**enosf1 (Mitochondrial enolase superfamily member 1), Danio rerio**

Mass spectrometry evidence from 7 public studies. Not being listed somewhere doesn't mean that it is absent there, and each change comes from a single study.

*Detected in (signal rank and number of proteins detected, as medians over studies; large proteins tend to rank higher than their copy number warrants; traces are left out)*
  gut	#100 of 480 (1 study)
  gastrointestinal tract	#420 of 1700 (1 study)
  PAC2 cells	#1200 of 6400 (1 study)
  sperm	#1600 of 4700 (1 study)
  larval trunk	#2100 of 6800 (1 study)
  liver	#2000 of 5200 (1 study)
  atrium	#3000 of 5300 (1 study)
  ventricle	#3400 of 5000 (1 study)